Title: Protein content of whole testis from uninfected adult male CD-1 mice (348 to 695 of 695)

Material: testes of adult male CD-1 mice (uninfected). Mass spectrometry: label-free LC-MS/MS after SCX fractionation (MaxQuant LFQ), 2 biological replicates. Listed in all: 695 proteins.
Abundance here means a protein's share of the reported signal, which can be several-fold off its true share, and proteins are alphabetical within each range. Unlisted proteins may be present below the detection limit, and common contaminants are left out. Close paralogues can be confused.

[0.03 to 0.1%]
Long-chain specific acyl-CoA dehydrogenase, mitochondrial (Acadl); Very long-chain specific acyl-CoA dehydrogenase, mitochondrial (Acadvl); Alcohol dehydrogenase class-3 (Adh5); Adenylate kinase 2, mitochondrial (Ak2); Retinal dehydrogenase 2 (Aldh1a2); Methylmalonate-semialdehyde/malonate-semialdehyde dehydrogenase [acylating], mitochondrial (Aldh6a1); AP-2 complex subunit beta (Ap2b1); ADP-ribosylation factor 2 (Arf2/Arf1/Arf3); Damage-control phosphatase ARMT1 (Armt1); Sodium/potassium-transporting ATPase subunit alpha-1 (Atp1a1); V-type proton ATPase subunit B, brain isoform (Atp6v1b2); Large proline-rich protein BAG6 (Bag6); Biglycan (Bgn); Catalase (Cat); Protein chibby homolog 2 (Cby2); Hsp90 co-chaperone Cdc37 (Cdc37); Collagen alpha-2(VI) chain (Col6a2); Coatomer subunit alpha (Copa); COP9 signalosome complex subunit 3 (Cops3); Protein disulfide isomerase Creld2 (Creld2); Cathepsin B (Ctsb); Cathepsin D (Ctsd); Dynactin subunit 2 (Dctn2).
ATP-dependent RNA helicase A (Dhx9); Diablo IAP-binding mitochondrial protein (Diablo); Protein Dr1 (Dr1); Enoyl-CoA delta isomerase 1, mitochondrial (Eci1); Eukaryotic translation initiation factor 2 subunit 3, Y-linked (Eif2s3y/Eif2s3x); ELAV-like protein 1 (Elavl1); Enhancer of rudimentary homolog (Erh); Fatty acid synthase (Fasn); RNA-binding protein FXR1 (Fxr1); Neutral alpha-glucosidase AB (Ganab); Glyceraldehyde-3-phosphate dehydrogenase, testis-specific (Gapdhs); Glyoxalase domain-containing protein 4 (Glod4); GMP synthase [glutamine-hydrolyzing] (Gmps); Guanine nucleotide-binding protein G(i) subunit alpha-2 (Gnai2); Glutathione S-transferase A4 (Gsta4); Histone H1.3 (H1-3); Hydroxyacylglutathione hydrolase, mitochondrial (Hagh); 3-hydroxyisobutyrate dehydrogenase, mitochondrial (Hibadh); High mobility group protein B2 (Hmgb2); Heterogeneous nuclear ribonucleoprotein A0 (Hnrnpa0); Heterogeneous nuclear ribonucleoprotein F (Hnrnpf); Heterogeneous nuclear ribonucleoprotein L (Hnrnpl); Heterogeneous nuclear ribonucleoprotein U-like protein 1 (Hnrnpul1).
Heat shock factor-binding protein 1 (Hsbp1); 3-hydroxyacyl-CoA dehydrogenase type-2 (Hsd17b10); 3 beta-hydroxysteroid dehydrogenase/Delta 5-->4-isomerase type 6 (Hsd3b6/Hsd3b3/Hsd3b2); MICOS complex subunit Mic60 (Immt); Acrosomal protein KIAA1210 (Kiaa1210); Importin subunit alpha-1 (Kpna2); Glutathione S-transferase LANCL1 (Lancl1); LanC-like protein 2 (Lancl2); Microtubule-associated protein RP/EB family member 1 (Mapre1); Mannose-6-phosphate isomerase (Mpi); Moesin (Msn/Ezr); Myosin-10 (Myh10); Nucleosome assembly protein 1-like 1 (Nap1l1); NAD(P)H-hydrate epimerase (Naxe); NADH dehydrogenase [ubiquinone] 1 beta subcomplex subunit 4 (Ndufb4); NADH dehydrogenase [ubiquinone] iron-sulfur protein 3, mitochondrial (Ndufs3); Nardilysin (Nrdc); NSFL1 cofactor p47 (Nsfl1c); Nuclear migration protein nudC (Nudc); Outer dense fiber protein 1 (Odf1); 2-oxoglutarate dehydrogenase complex component E1 (Ogdh); Platelet-activating factor acetylhydrolase IB subunit alpha2 (Pafah1b2); Pyruvate carboxylase, mitochondrial (Pc).
Programmed cell death protein 5 (Pdcd5); ATP-dependent 6-phosphofructokinase, platelet type (Pfkp); 5'-3' exonuclease PLD3 (Pld3); Protein phosphatase 1 regulatory subunit 7 (Ppp1r7); Proteasome subunit alpha type-1 (Psma1); Proteasome subunit alpha type-4 (Psma4); Proteasome subunit beta type-3 (Psmb3); 26S proteasome regulatory subunit 6B (Psmc4); 26S proteasome regulatory subunit 10B (Psmc6); 26S proteasome non-ATPase regulatory subunit 11 (Psmd11); Ribonuclease inhibitor (Rnh1); Large ribosomal subunit protein eL6 (Rpl6); Small ribosomal subunit protein eS19 (Rps19); Small ribosomal subunit protein eS28 (Rps28); SERPINE1 mRNA-binding protein 1 (Serbp1); Alpha-1-antitrypsin 1-2 (Serpina1b); Testicular spindle-associated protein SHCBP1L (Shcbp1l); TAR DNA-binding protein 43 (Tardbp); Mitochondrial import receptor subunit TOM34 (Tomm34); Testis-specific serine kinase substrate (Tsks); Transthyretin (Ttr); Tubulin beta-3 chain (Tubb3); Thioredoxin domain-containing protein 2 (Txndc2).
Thioredoxin-like protein 1 (Txnl1); Thioredoxin reductase 3 (Txnrd3); SUMO-activating enzyme subunit 2 (Uba2); NEDD8-conjugating enzyme Ubc12 (Ube2m); UDP-glucuronosyltransferase 1A7 (Ugt1a7/Ugt1a9/Ugt1a6/…); Ubiquitin carboxyl-terminal hydrolase 7 (Usp7); Valine--tRNA ligase (Vars1); Non-selective voltage-gated ion channel VDAC1 (Vdac1); Vacuolar protein sorting-associated protein 35 (Vps35).

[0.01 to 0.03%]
Alanine--tRNA ligase, cytoplasmic (Aars1); 4-aminobutyrate aminotransferase, mitochondrial (Abat); ATP-binding cassette sub-family D member 3 (Abcd3); Short-chain specific acyl-CoA dehydrogenase, mitochondrial (Acads); ATP-citrate synthase (Acly); Cytoplasmic aconitate hydratase (Aco1); Medium-chain acyl-CoA ligase ACSF2, mitochondrial (Acsf2); Actin-like protein 7B (Actl7b); Alpha-actinin-4 (Actn4); Disintegrin and metalloproteinase domain-containing protein 2 (Adam2); Proteasomal ubiquitin receptor ADRM1 (Adrm1); Delta-aminolevulinic acid dehydratase (Alad); Alpha-methylacyl-CoA racemase (Amacr); AP-1 complex subunit beta-1 (Ap1b1); Apolipoprotein A-IV (Apoa4); Asparagine synthetase [glutamine-hydrolyzing] (Asns); Tether containing UBX domain for GLUT4 (Aspscr1); Bifunctional purine biosynthesis protein ATIC (Atic); ATP synthase peripheral stalk subunit F6, mitochondrial (Atp5pf); Complement C3 (C3); F-actin-capping protein subunit beta (Capzb); Calcium-regulated heat stable protein 1 (Carhsp1); Cell division control protein 42 homolog (Cdc42); Carboxylesterase 1C (Ces1c); Cold-inducible RNA-binding protein (Cirbp); Chloride intracellular channel protein 1 (Clic1); Coatomer subunit beta (Copb1).
Cytochrome c oxidase subunit 4 isoform 1, mitochondrial (Cox4i1); Cytochrome c oxidase subunit 5B, mitochondrial (Cox5b); Cytochrome c oxidase subunit 6C (Cox6c); Cytochrome b5 (Cyb5a); Dolichyl-diphosphooligosaccharide--protein glycosyltransferase 48 kDa subunit (Ddost); ATP-dependent RNA helicase DDX1 (Ddx1); Probable ATP-dependent RNA helicase DDX17 (Ddx17); Dynein axonemal assembly factor 1 (Dnaaf1); DnaJ homolog subfamily A member 2 (Dnaja2); DnaJ homolog subfamily B member 1 (Dnajb1); Dipeptidase 1 (Dpep1); Dipeptidyl peptidase 3 (Dpp3); Dihydropyrimidinase-related protein 3 (Dpysl3); Cytoplasmic dynein 2 heavy chain 1 (Dync2h1); Dynein light chain Tctex-type 1 (Dynlt1); 116 kDa U5 small nuclear ribonucleoprotein component (Eftud2); Eukaryotic translation initiation factor 3 subunit A (Eif3a); Eukaryotic translation initiation factor 3 subunit C (Eif3c); Eukaryotic translation initiation factor 3 subunit M (Eif3m); Eukaryotic translation initiation factor 4H (Eif4h); Eukaryotic translation initiation factor 5 (Eif5); Elongin-B (Elob); Band 4.1-like protein 2 (Epb41l2); Bifunctional glutamate/proline--tRNA ligase (Eprs1); Erlin-2 (Erlin2/Erlin1); ERO1-like protein beta (Ero1b); Endoplasmic reticulum resident protein 29 (Erp29).
S-formylglutathione hydrolase (Esd); RNA-binding protein EWS (Ewsr1); FAS-associated factor 2 (Faf2); Phenylalanine--tRNA ligase alpha subunit (Farsa); Phenylalanine--tRNA ligase beta subunit (Farsb); Farnesyl pyrophosphate synthase (Fdps); Adrenodoxin, mitochondrial (Fdx1); NADPH:adrenodoxin oxidoreductase, mitochondrial (Fdxr); Fibrinogen gamma chain (Fgg); Filamin-A (Flna); Glucose-6-phosphate 1-dehydrogenase 2 (G6pd2/G6pdx); Stalled ribosome sensor GCN1 (Gcn1); ATPase GET3 (Get3); GDP-L-fucose synthase (Gfus); Glycerol kinase 2 (Gk2); Lactoylglutathione lyase (Glo1); Glutamate dehydrogenase 1, mitochondrial (Glud1); Guanine nucleotide-binding protein G(I)/G(S)/G(T) subunit beta-2 (Gnb2/Gnb4); Aspartate aminotransferase, cytoplasmic (Got1); Glycerol-3-phosphate dehydrogenase, mitochondrial (Gpd2); COP9 signalosome complex subunit 1 (Gps1); Glutathione reductase, mitochondrial (Gsr); Glutathione S-transferase Mu 6 (Gstm6); Glutathione S-transferase Mu 7 (Gstm7); Hexokinase-1 (Hk1); Heme oxygenase 2 (Hmox2); Heterogeneous nuclear ribonucleoproteins C1/C2 (Hnrnpc).
Heterogeneous nuclear ribonucleoprotein D-like (Hnrnpdl); Heat shock protein beta-1 (Hspb1); Isoleucine--tRNA ligase, mitochondrial (Iars2); Insulin-degrading enzyme (Ide); Isocitrate dehydrogenase [NAD] subunit alpha, mitochondrial (Idh3a); Immunoglobulin heavy constant gamma 2B (Ighg2b); Interleukin enhancer-binding factor 3 (Ilf3); Inositol monophosphatase 1 (Impa1); Importin-4 (Ipo4); Inosine triphosphate pyrophosphatase (Itpa); BTB/POZ domain-containing protein KCTD12 (Kctd12); Kinesin-like protein KIF2A (Kif2a); Laminin subunit alpha-1 (Lama1); Lamin-B1 (Lmnb1); Lon protease homolog, mitochondrial (Lonp1); Alpha-2-macroglobulin receptor-associated protein (Lrpap1); Leucine-rich repeat-containing protein 46 (Lrrc46); Protein misato homolog 1 (Msto1); Murinoglobulin-1 (Mug1/Mug2); Myelin expression factor 2 (Myef2); NEDD8-activating enzyme E1 regulatory subunit (Nae1); NPC intracellular cholesterol transporter 2 (Npc2); N-acetylneuraminate lyase (Npl); Sterol-4-alpha-carboxylate 3-dehydrogenase, decarboxylating (Nsdhl); Ornithine aminotransferase, mitochondrial (Oat); Ubiquitin thioesterase OTUB1 (Otub1); Proliferation-associated protein 2G4 (Pa2g4).
Poly [ADP-ribose] polymerase 1 (Parp1); Phosphatidylethanolamine-binding protein 2 (Pbp2); Propionyl-CoA carboxylase alpha chain, mitochondrial (Pcca); Retinal rod rhodopsin-sensitive cGMP 3',5'-cyclic phosphodiesterase subunit delta (Pde6d); D-3-phosphoglycerate dehydrogenase (Phgdh); Plectin (Plec); Peptidyl-prolyl cis-trans isomerase B (Ppib); Serine/threonine-protein phosphatase 2B catalytic subunit gamma isoform (Ppp3cc); Thioredoxin-dependent peroxide reductase, mitochondrial (Prdx3); Prolyl endopeptidase (Prep); cAMP-dependent protein kinase catalytic subunit alpha (Prkaca); Glucosidase 2 subunit beta (Prkcsh); Protein arginine N-methyltransferase 5 (Prmt5); Pre-mRNA-processing factor 19 (Prpf19); Proteasome subunit alpha type-7 (Psma7/Psma8); Proteasome subunit beta type-6 (Psmb6); 26S proteasome non-ATPase regulatory subunit 13 (Psmd13); 26S proteasome non-ATPase regulatory subunit 2 (Psmd2); 26S proteasome non-ATPase regulatory subunit 3 (Psmd3); Prostaglandin reductase-3 (Ptgr3); Prothymosin alpha (Ptma); Dihydropteridine reductase (Qdpr); Ras-related protein Rap-1b (Rap1b/Rap1a); Reticulocalbin-2 (Rcn2); Renalase (Rnls); Large ribosomal subunit protein eL13 (Rpl13); Large ribosomal subunit protein eL14 (Rpl14).
Large ribosomal subunit protein uL22 (Rpl17); Large ribosomal subunit protein eL22 (Rpl22); Large ribosomal subunit protein eL34 (Rpl34); Large ribosomal subunit protein uL30 (Rpl7); Large ribosomal subunit protein uL6 (Rpl9); Small ribosomal subunit protein eS10 (Rps10); Small ribosomal subunit protein uS17 (Rps11); Small ribosomal subunit protein eS21 (Rps21); Small ribosomal subunit protein eS25 (Rps25); Small ribosomal subunit protein eS7 (Rps7); Small ribosomal subunit protein eS8 (Rps8); RNA-splicing ligase RtcB homolog (Rtcb); SUMO-activating enzyme subunit 1 (Sae1); Serine--tRNA ligase, cytoplasmic (Sars1); Stabilizer of axonemal microtubules 4 (Saxo4); Succinate dehydrogenase [ubiquinone] iron-sulfur subunit, mitochondrial (Sdhb); SEC23-interacting protein (Sec23ip); Protein SET (Set); Splicing factor 3B subunit 1 (Sf3b1); S-phase kinase-associated protein 1 (Skp1); Solute carrier family 25 member 3 (Slc25a3); Large neutral amino acids transporter small subunit 1 (Slc7a5/Slc7a6); Superoxide dismutase [Mn], mitochondrial (Sod2); Spectrin alpha chain, non-erythrocytic 1 (Sptan1); Serine/arginine-rich splicing factor 5 (Srsf5); Syntaxin-12 (Stx12); Heterogeneous nuclear ribonucleoprotein Q (Syncrip).
Very-long-chain enoyl-CoA reductase (Tecr); Protein-glutamine gamma-glutamyltransferase 2 (Tgm2); Transketolase-like protein 2 (Tktl2); Talin-1 (Tln1); Transmembrane 9 superfamily member 2 (Tm9sf2); Transmembrane emp24 domain-containing protein 10 (Tmed10); Lamina-associated polypeptide 2, isoforms beta/delta/epsilon/gamma (Tmpo); Thioredoxin-related transmembrane protein 4 (Tmx4); Translin (Tsn); Tubulin beta-2B chain (Tubb2b/Tubb2a); Thioredoxin domain-containing protein 5 (Txndc5); Ubiquitin recognition factor in ER-associated degradation protein 1 (Ufd1); Regulator of nonsense transcripts 1 (Upf1); Ubiquitin carboxyl-terminal hydrolase 8 (Usp8); Vesicle-associated membrane protein 3 (Vamp3/Vamp2); WD repeat-containing protein 35 (Wdr35); Y-box-binding protein 1 (Ybx1); 14-3-3 protein eta (Ywhah).

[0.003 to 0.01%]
Apoptotic chromatin condensation inducer in the nucleus (Acin1); Peroxisomal acyl-coenzyme A oxidase 3 (Acox3); Acrosin (Acr); DNA repair nuclease/redox regulator APEX1 (Apex1); Coatomer subunit delta (Arcn1); Sodium/potassium-transporting ATPase subunit beta-3 (Atp1b3); V-type proton ATPase subunit H (Atp6v1h); Biliverdin reductase A (Blvra); Mitotic checkpoint protein BUB3 (Bub3); Calcium-binding protein 39 (Cab39); Multifunctional protein CAD (Cad); Calpastatin (Cast); Caveolae-associated protein 1 (Cavin1); Ciliary microtubule inner protein 4 (Cimip4).
Creatine kinase B-type (Ckb); Bifunctional coenzyme A synthase (Coasy); Coatomer subunit zeta-1 (Copz1); Beta/gamma crystallin domain-containing protein 3 (Crybg3); Cleavage stimulation factor subunit 2 tau variant (Cstf2t); Lanosterol 14-alpha demethylase (Cyp51a1); Dolichyl-diphosphooligosaccharide--protein glycosyltransferase subunit DAD1 (Dad1); Putative hydrolase DDAH2 (Ddah2); ATP-dependent RNA helicase DHX15 (Dhx15); DnaJ homolog subfamily B member 3 (Dnajb3); Cytoplasmic dynein 1 intermediate chain 2 (Dync1i2); Eukaryotic translation initiation factor 2 subunit 2 (Eif2s2); Eukaryotic translation initiation factor 3 subunit D (Eif3d); Eukaryotic initiation factor 4A-III (Eif4a3).
Epidermal growth factor receptor substrate 15 (Eps15); Espin (Espn); Fibrinogen beta chain (Fgb); Ferritin light chain 1 (Ftl1); Glycine--tRNA ligase (Gars1); GLIPR1-like protein 1 (Glipr1l1); Aspartate aminotransferase, mitochondrial (Got2); Alanine aminotransferase 2 (Gpt2); Protein deacetylase HDAC6 (Hdac6); (3R)-3-hydroxyacyl-CoA dehydrogenase (Hsd17b8); Ig gamma-2A chain C region, A allele (Ighg/Ighg2a); Isovaleryl-CoA dehydrogenase, mitochondrial (Ivd); Prelamin-A/C (Lmna); Leukotriene A-4 hydrolase (Lta4h).
Cell growth-regulating nucleolar protein (Lyar); MARCKS-related protein (Marcksl1); Malectin (Mlec); N-acetyl-D-glucosamine kinase (Nagk); NADH dehydrogenase [ubiquinone] flavoprotein 1, mitochondrial (Ndufv1); NADH dehydrogenase [ubiquinone] flavoprotein 2, mitochondrial (Ndufv2); Membrane-associated progesterone receptor component 1 (Pgrmc1); Piwi-like protein 2 (Piwil2); Protamine-2 (Prm2); Pre-mRNA-processing-splicing factor 8 (Prpf8); Proteasome subunit beta type-1 (Psmb1); 26S proteasome non-ATPase regulatory subunit 5 (Psmd5); Arginine--tRNA ligase, cytoplasmic (Rars1); RNA transcription, translation and transport factor protein (RTRAF).
Septin-2 (Septin2); Adapter Sh3bgrl (Sh3bgrl); Serine hydroxymethyltransferase, cytosolic (Shmt1); NAD-dependent protein deacetylase sirtuin-2 (Sirt2); ADP/ATP translocase 1 (Slc25a4); Protein SGT1 homolog (Sugt1); Tubulin-folding cofactor B (Tbcb); DNA topoisomerase 2-alpha (Top2a); Tropomyosin alpha-3 chain (Tpm3); Ubiquitin-conjugating enzyme E2 K (Ube2k).

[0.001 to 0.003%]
Dynein axonemal heavy chain 8 (Dnah8).